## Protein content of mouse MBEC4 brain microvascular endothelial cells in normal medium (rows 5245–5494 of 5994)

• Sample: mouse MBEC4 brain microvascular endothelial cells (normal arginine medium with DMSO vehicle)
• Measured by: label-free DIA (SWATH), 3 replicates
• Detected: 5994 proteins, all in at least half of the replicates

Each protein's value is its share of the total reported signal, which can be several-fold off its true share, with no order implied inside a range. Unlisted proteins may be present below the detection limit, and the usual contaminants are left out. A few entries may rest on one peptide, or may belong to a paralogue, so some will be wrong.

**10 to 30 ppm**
• Acd (Adrenocortical dysplasia protein) [Q5EE38]
• Alg1 (Chitobiosyldiphosphodolichol beta-mannosyltransferase) [Q921Q3]
• Alg9 (Alpha-1,2-mannosyltransferase ALG9) [Q8VDI9]
• Ankzf1 (tRNA endonuclease ANKZF1) [Q80UU1]
• Arhgef25 (Rho guanine nucleotide exchange factor 25) [Q9CWR0]
• Arhgef5 (Rho guanine nucleotide exchange factor 5) [E9Q7D5]
• Atg2b (Autophagy-related protein 2 homolog B) [Q80XK6]
• Bub1b (Mitotic checkpoint serine/threonine-protein kinase BUB1 beta) [Q9Z1S0]
• C2cd2l (Phospholipid transfer protein C2CD2L) [Q80X80]
• Cacna2d1 (Voltage-dependent calcium channel subunit alpha-2/delta-1) [O08532]
• Cadm1 (Cell adhesion molecule 1) [Q8R5M8]
• Ccnl1 (Cyclin-L1) [Q52KE7]
• Cdk8/Cdk19 (Cyclin-dependent kinase 8) [Q8R3L8]
• Cep41 (Centrosomal protein of 41 kDa) [Q99NF3]
• Chpf (Chondroitin sulfate synthase 2) [Q6IQX7]
• Cldn12 (Claudin-12) [Q9ET43]
• Coq3 (Ubiquinone biosynthesis O-methyltransferase, mitochondrial) [Q8BMS4]
• Csgalnact2 (Chondroitin sulfate N-acetylgalactosaminyltransferase 2) [Q8C1F4]
• Cstf2t (Cleavage stimulation factor subunit 2 tau variant) [Q8C7E9]
• Ddrgk1 (DDRGK domain-containing protein 1) [Q80WW9]
• Dennd4a (DENN/MADD domain containing 4A) [E9Q8V6]
• Dnmbp (Dynamin-binding protein) [Q6TXD4]
• Dnttip1 (Deoxynucleotidyltransferase terminal-interacting protein 1) [Q99LB0]
• Donson (Protein downstream neighbor of Son) [Q9QXP4]
• Dtd1 (D-aminoacyl-tRNA deacylase 1) [Q9DD18]
• Dynlt3 (Dynein light chain Tctex-type 3) [P56387]
• Ehmt1 (Histone-lysine N-methyltransferase EHMT1) [Q5DW34]
• Ei24 (Etoposide-induced protein 2.4) [Q61070]
• Erf (ETS domain-containing transcription factor ERF) [P70459]
• Fam111a (Serine protease FAM111A) [Q9D2L9]
• Fkbp11 (Peptidyl-prolyl cis-trans isomerase FKBP11) [Q9D1M7]
• Fmc1 (Protein FMC1 homolog) [Q9CR13]
• Fra10ac1 (Protein FRA10AC1 homolog) [Q8BP78]
• Fut11 (GDP-fucose protein O-fucosyltransferase 4) [Q8BHC9]
• Gamt (Guanidinoacetate N-methyltransferase) [O35969]
• Gatb (Glutamyl-tRNA(Gln) amidotransferase subunit B, mitochondrial) [Q99JT1]
• Ggct (Gamma-glutamylcyclotransferase) [Q9D7X8]
• Ghdc (GH3 domain-containing protein) [Q99J23]
• Gm50478 (Predicted gene, 50478) [A0A494BB10]
• Golim4 (Golgi integral membrane protein 4) [Q8BXA1]
• Gon7 (EKC/KEOPS complex subunit GON7) [P0C8B4]
• Gpn1 (GPN-loop GTPase 1) [Q8VCE2]
• Ift172 (Intraflagellar transport protein 172 homolog) [Q6VH22]
• Itga6 (Integrin alpha-6) [Q61739]
• Itga7 (Integrin alpha-7) [Q61738]
• Jtb (Protein JTB) [O88824]
• Junb (Transcription factor JunB) [P09450]
• Kat6a (Histone acetyltransferase KAT6A) [Q8BZ21]
• Kdm1b (Lysine-specific histone demethylase 1B) [Q8CIG3]
• Kdm4b (Lysine-specific demethylase 4B) [Q91VY5]
• Kdm5a (Lysine-specific demethylase 5A) [Q3UXZ9]
• Kif18b (Kinesin-like protein KIF18B) [Q6PFD6]
• Klhl22 (Kelch-like protein 22) [Q99JN2]
• Lin37 (Protein lin-37 homolog) [Q9D8N6]
• Lin9 (Protein lin-9 homolog) [Q8C735]
• Map3k7 (Mitogen-activated protein kinase kinase kinase 7) [Q62073]
• Mapk13 (Mitogen-activated protein kinase 13) [Q9Z1B7]
• Med11 (Mediator of RNA polymerase II transcription subunit 11) [Q9D8C6]
• Met (Hepatocyte growth factor receptor) [P16056]
• Mif4gd (MIF4G domain-containing protein) [Q3UBZ5]
• Mon1b (Vacuolar fusion protein MON1 homolog B) [Q8BMQ8]
• Mtmr3 (Phosphatidylinositol-3,5-bisphosphate 3-phosphatase MTMR3) [Q8K296]
• Nf1 (Neurofibromin) [Q04690]
• Nfkbia (NF-kappa-B inhibitor alpha) [Q9Z1E3]
• Nrbp2 (Nuclear receptor-binding protein 2) [Q91V36]
• Nsmce1 (Non-structural maintenance of chromosomes element 1 homolog) [Q9D720]
• Parvb (Beta-parvin) [Q9ES46]
• Pcnx4 (Pecanex-like protein 4) [Q3UVY5]
• Pex1 (Peroxisomal ATPase PEX1) [Q5BL07]
• Pigx (GPI alpha-1,4-mannosyltransferase I, stabilizing subunit) [Q99LV7]
• Pkd2 (Polycystin-2) [O35245]
• Plxna1 (Plexin-A1) [P70206]
• Pou2f1 (POU domain, class 2, transcription factor 1) [P25425]
• Prr11 (Proline-rich protein 11) [Q8BHE0]
• Ptdss1 (Phosphatidylserine synthase 1) [Q99LH2]
• Pttg1 (Securin) [Q9CQJ7]
• Pwwp3a (PWWP domain-containing DNA repair factor 3A) [Q6DID5]
• Q9D9H8 (Mitochondrial protein C2orf69 homolog)
• Qrich1 (Transcriptional regulator QRICH1) [Q3UA37]
• Rbck1 (RanBP-type and C3HC4-type zinc finger-containing protein 1) [Q9WUB0]
• Rbm12b1/Rbm12b2 (RNA-binding protein 12B-A) [Q80YR9]
• Rbmx2 (RNA-binding motif protein, X-linked 2) [Q8R0F5]
• Rcc1l (RCC1-like G exchanging factor-like protein) [Q9CYF5]
• Recql4 (ATP-dependent DNA helicase Q4) [Q75NR7]
• Rnf25 (E3 ubiquitin-protein ligase RNF25) [Q9QZR0]
• Rnf31 (E3 ubiquitin-protein ligase RNF31) [Q924T7]
• Runx3/Runx2 (Runt-related transcription factor 3) [Q64131]
• Sac3d1 (SAC3 domain-containing protein 1) [A6H687]
• Sap30 (Histone deacetylase complex subunit SAP30) [O88574]
• Setdb1 (Histone-lysine N-methyltransferase SETDB1) [O88974]
• Slc25a33 (Solute carrier family 25 member 33) [Q3TZX3]
• Slc7a11 (Cystine/glutamate transporter) [Q9WTR6]
• Smtn (Smoothelin) [Q921U8]
• Snx7 (Sorting nexin-7) [Q9CY18]
• Sp2 (Transcription factor Sp2) [Q9D2H6]
• Stk38l (Serine/threonine-protein kinase 38-like) [Q7TSE6]
• Supt20h (Transcription factor SPT20 homolog) [Q7TT00]
• Suv39h2 (Histone-lysine N-methyltransferase SUV39H2) [Q9EQQ0]
• Syde1 (Rho GTPase-activating protein SYDE1) [Q9DBZ9]
• Tada1 (Transcriptional adapter 1) [Q99LM9]
• Tbp/Tbpl2 (TATA-box-binding protein) [P29037]
• Tgfb1i1 (Transforming growth factor beta-1-induced transcript 1 protein) [Q62219]
• Timm17a (Mitochondrial import inner membrane translocase subunit Tim17-A) [Q9Z0V8]
• Tln2 (Talin-2) [Q71LX4]
• Tnfaip8 (Tumor necrosis factor alpha-induced protein 8) [Q921Z5]
• Tns1 (Tensin-1) [E9Q0S6]
• Trappc9 (Trafficking protein particle complex subunit 9) [Q3U0M1]
• Tubgcp5 (Gamma-tubulin complex component 5) [Q8BKN5]
• Txlng (Gamma-taxilin) [Q8BHN1]
• Uaca (Uveal autoantigen with coiled-coil domains and ankyrin repeats) [Q8CGB3]
• Usp38 (Ubiquitin carboxyl-terminal hydrolase 38) [Q8BW70]
• Vcam1 (Vascular cell adhesion protein 1) [P29533]
• Vezt (Vezatin) [Q3ZK22]
• Vrk3 (Serine/threonine-protein kinase VRK3) [Q8K3G5]
• Wdfy3 (WD repeat and FYVE domain-containing protein 3) [Q6VNB8]
• Wdr47 (WD repeat-containing protein 47) [Q8CGF6]
• Zfyve27 (Protrudin) [Q3TXX3]
• Znf592 (Zinc finger protein 592) [Q8BHZ4]
• Znf668 (Zinc finger protein 668) [Q8K2R5]

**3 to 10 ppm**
• Abl2 (Tyrosine-protein kinase ABL2) [Q4JIM5]
• Airim (AFG2-interacting ribosome maturation factor) [Q499E6]
• Aktip (AKT-interacting protein) [Q64362]
• Als2 (Alsin) [Q920R0]
• Ap4e1 (AP-4 complex subunit epsilon-1) [Q80V94]
• Apbb1 (Amyloid beta precursor protein binding family B member 1) [Q9QXJ1]
• Arnt (Aryl hydrocarbon receptor nuclear translocator) [P53762]
• Atf7ip (Activating transcription factor 7-interacting protein 1) [Q7TT18]
• B3galnt1 (UDP-GalNAc:beta-1,3-N-acetylgalactosaminyltransferase 1) [Q920V1]
• Bcr (Breakpoint cluster region protein) [Q6PAJ1]
• Bcs1l (Mitochondrial chaperone BCS1) [Q9CZP5]
• Bin3 (Bridging integrator 3) [Q9JI08]
• C4b (Complement C4-B) [P01029]
• Cadm4 (Cell adhesion molecule 4) [Q8R464]
• Calcoco1 (Calcium-binding and coiled-coil domain-containing protein 1) [Q8CGU1]
• Casc3 (Protein CASC3) [Q8K3W3]
• Cdk13 (Cyclin-dependent kinase 13) [Q69ZA1]
• Cep76 (Centrosomal protein of 76 kDa) [Q0VEJ0]
• Chst14 (Carbohydrate sulfotransferase 14) [Q80V53]
• Cmc1 (COX assembly mitochondrial protein homolog) [Q9CPZ8]
• Cmtr2 (Cap-specific mRNA (nucleoside-2'-O-)-methyltransferase 2) [Q8BWQ4]
• Cnot4 (CCR4-NOT transcription complex subunit 4) [Q8BT14]
• Colec12 (Collectin-12) [Q8K4Q8]
• Cox7a2l (Cytochrome c oxidase subunit 7A2-like, mitochondrial) [Q61387]
• Cp (Ceruloplasmin) [Q61147]
• Cyb5r4 (Cytochrome b5 reductase 4) [Q3TDX8]
• Cyp2a5/Cyp2a4 (Cytochrome P450 2A5) [P20852]
• Ddr2 (Discoidin domain-containing receptor 2) [Q62371]
• Ddx28 (Probable ATP-dependent RNA helicase DDX28) [Q9CWT6]
• Dipk2a (Divergent protein kinase domain 2A) [Q3USZ8]
• Dph7 (Diphthine methyltransferase) [Q9CYU6]
• Dusp11 (RNA/RNP complex-1-interacting phosphatase) [Q6NXK5]
• Dym (Dymeclin) [Q8CHY3]
• Epb41l5 (Band 4.1-like protein 5) [Q8BGS1]
• Erbb4/Erbb2/Egfr (Receptor tyrosine-protein kinase erbB-4) [Q61527]
• Ercc2 (General transcription and DNA repair factor IIH helicase subunit XPD) [O08811]
• Ero1b (ERO1-like protein beta) [Q8R2E9]
• Espl1 (Separin) [P60330]
• Fam234a (Protein FAM234A) [Q8C0Z1]
• Fam83h (Protein FAM83H) [Q148V8]
• Fcgrt (IgG receptor FcRn large subunit p51) [Q61559]
• Fem1b (Protein fem-1 homolog B) [Q9Z2G0]
• Fhl1 (Four and a half LIM domains protein 1) [P97447]
• Fitm2 (Acyl-coenzyme A diphosphatase FITM2) [P59266]
• Foxo3 (Forkhead box protein O3) [Q9WVH4]
• Gdap2 (Ganglioside-induced differentiation-associated protein 2) [Q9DBL2]
• Golph3l (Golgi phosphoprotein 3-like) [Q8R088]
• Gpn3 (GPN-loop GTPase 3) [Q9D3W4]
• Gtf2h4 (General transcription factor IIH subunit 4) [O70422]
• Hpdl (4-hydroxyphenylpyruvate dioxygenase-like protein) [Q8K248]
• Hps6 (BLOC-2 complex member HPS6) [Q8BLY7]
• Ift20 (Intraflagellar transport protein 20 homolog) [Q61025]
• Ing3 (Inhibitor of growth protein 3) [Q8VEK6]
• Inip (SOSS complex subunit C) [Q3TXT3]
• Itga11 (Integrin alpha-11) [P61622]
• Jcad (Junctional cadherin 5-associated protein) [Q5DTX6]
• Jun (Transcription factor Jun) [P05627]
• Katnbl1 (KATNB1-like protein 1) [Q9CWJ3]
• Kiaa0513 (Uncharacterized protein KIAA0513) [Q8R0A7]
• Lpgat1 (Acyl-CoA:lysophosphatidylglycerol acyltransferase 1) [Q91YX5]
• Mad2l1bp (MAD2L1-binding protein) [Q9DCX1]
• Mafg (Transcription factor MafG) [O54790]
• Med29 (Mediator of RNA polymerase II transcription subunit 29) [Q9DB91]
• Mettl5 (rRNA N(6)-adenosine-methyltransferase METTL5) [Q8K1A0]
• Mib1 (E3 ubiquitin-protein ligase MIB1) [Q80SY4]
• Mical2 ([F-actin]-monooxygenase MICAL2) [Q8BML1]
• Mpnd (MPN domain-containing protein) [Q3TV65]
• Mpp7 (MAGUK p55 subfamily member 7) [Q8BVD5]
• Mta3 (Metastasis-associated protein MTA3) [Q924K8]
• Myh14 (Myosin-14) [Q6URW6]
• Nedd4l (E3 ubiquitin-protein ligase NEDD4-like) [Q8CFI0]
• Nek1 (Serine/threonine-protein kinase Nek1) [P51954]
• Oard1 (ADP-ribose glycohydrolase OARD1) [Q8R5F3]
• Ogg1 (N-glycosylase/DNA lyase) [O08760]
• Or5b122 (Olfactory receptor) [Q8VEU6]
• Otub2 (Ubiquitin thioesterase OTUB2) [Q9CQX0]
• Pdcd2l (Programmed cell death protein 2-like) [Q8C5N5]
• Pdf (Peptide deformylase, mitochondrial) [S4R2K0]
• Pdp2 ([Pyruvate dehydrogenase [acetyl-transferring]]-phosphatase 2, mitochondrial) [Q504M2]
• Peak1 (Inactive tyrosine-protein kinase PEAK1) [Q69Z38]
• Pex16 (Peroxisomal membrane protein PEX16) [Q91XC9]
• Pex6 (Peroxisomal ATPase PEX6) [Q99LC9]
• Phaf1 (Phagosome assembly factor 1) [Q922R1]
• Pithd1 (PITH domain-containing protein 1) [Q8BWR2]
• Pomgnt1 (Protein O-linked-mannose beta-1,2-N-acetylglucosaminyltransferase 1) [Q91X88]
• Pomp (Proteasome maturation protein) [Q9CQT5]
• Ppp1r12b (Protein phosphatase 1 regulatory subunit 12B) [Q8BG95]
• Ppp1r37 (Protein phosphatase 1 regulatory subunit 37) [Q8BKR5]
• Psmb8 (Proteasome subunit beta type-8) [P28063]
• Ptcd1 (Pentatricopeptide repeat-containing protein 1, mitochondrial) [Q8C2E4]
• Ptprg (Receptor-type tyrosine-protein phosphatase gamma) [Q05909]
• Ptprj (Receptor-type tyrosine-protein phosphatase eta) [Q64455]
• Rcbtb2 (RCC1 and BTB domain-containing protein 2) [Q99LJ7]
• Reep3 (Receptor expression-enhancing protein 3) [Q99KK1]
• Repin1 (DNA-binding protein REPIN1) [Q5U4E2]
• Ripk2 (Receptor-interacting serine/threonine-protein kinase 2) [P58801]
• Rpap2 (Putative RNA polymerase II subunit B1 CTD phosphatase Rpap2) [Q8VC34]
• Rps6ka1 (Ribosomal protein S6 kinase alpha-1) [P18653]
• Rps6ka5 (Ribosomal protein S6 kinase alpha-5) [Q8C050]
• Scrn3 (Secernin-3) [Q3TMH2]
• Sfxn2 (Sideroflexin-2) [Q925N2]
• Sgpp1 (Sphingosine-1-phosphate phosphatase 1) [Q9JI99]
• Siae (Sialate O-acetylesterase) [P70665]
• Siah1a/Siah1b (E3 ubiquitin-protein ligase SIAH1A) [P61092]
• Sil1 (Nucleotide exchange factor SIL1) [Q9EPK6]
• Sin3b (Paired amphipathic helix protein Sin3b) [Q62141]
• Sipa1l1 (Signal-induced proliferation-associated 1-like protein 1) [Q8C0T5]
• Spen (Msx2-interacting protein) [Q62504]
• Spindoc (Spindlin interactor and repressor of chromatin-binding protein) [Q05AH6]
• Supt7l (STAGA complex 65 subunit gamma) [Q9CZV5]
• Syf2 (Pre-mRNA-splicing factor SYF2) [Q9D198]
• Syvn1 (E3 ubiquitin-protein ligase synoviolin) [Q9DBY1]
• Tada3 (Transcriptional adapter 3) [Q8R0L9]
• Tarbp1 (tRNA (guanosine(18)-2'-O)-methyltransferase TARBP1) [E9Q368]
• Tbck (TBC domain-containing protein kinase-like protein) [Q8BM85]
• Tcaf2 (TRPM8 channel-associated factor 2) [Q921K8]
• Tk1 (Thymidine kinase, cytosolic) [P04184]
• Tnfaip3 (Tumor necrosis factor alpha-induced protein 3) [Q60769]
• Txnl4b (Thioredoxin-like protein 4B) [Q8BUH1]
• Ube2a (Ubiquitin-conjugating enzyme E2 A) [Q9Z255]
• Ube3d (E3 ubiquitin-protein ligase E3D) [Q8BX13]
• Usf1 (Upstream stimulatory factor 1) [Q61069]
• Usp40 (Ubiquitin carboxyl-terminal hydrolase 40) [Q8BWR4]
• Usp6nl (USP6 N-terminal-like protein) [Q80XC3]
• Utp25 (U3 small nucleolar RNA-associated protein 25 homolog) [Q8BTT6]
• Zcrb1 (Zinc finger CCHC-type and RNA-binding motif-containing protein 1) [Q9CZ96]
• Zfand3 (AN1-type zinc finger protein 3) [Q497H0]
• Zfp512b (Zinc finger protein 512B) [Q6PHP4]
• Zftraf1 (Zinc finger TRAF-type-containing protein 1) [P0DW87]
• Zhx2 (Zinc fingers and homeoboxes protein 2) [Q8C0C0]
• Zrsr2-ps1/Zrsr2 (U2 small nuclear ribonucleoprotein auxiliary factor 35 kDa subunit-related protein 2-like) [Q64707]